## Oryza sativa OSJNBa0010I09.4 Os03g0778100 protein

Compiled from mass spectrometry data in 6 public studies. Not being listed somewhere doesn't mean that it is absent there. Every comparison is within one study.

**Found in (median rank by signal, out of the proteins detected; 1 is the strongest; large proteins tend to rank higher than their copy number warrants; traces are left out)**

  leaf [no. 250 of 7800 (3 studies, 200 to 550)]
  seedling [no. 420 of 4200 (1 study)]

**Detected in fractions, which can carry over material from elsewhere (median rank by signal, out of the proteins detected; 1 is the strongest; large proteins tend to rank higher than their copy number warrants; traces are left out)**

  chloroplasts, membranes [no. 31 of 440 (1 study)]
  leaf, plasma membrane [no. 460 of 2000 (1 study)]

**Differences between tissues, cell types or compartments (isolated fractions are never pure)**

  Oryza sativa | seed vs leaf | 16× lower (n=3)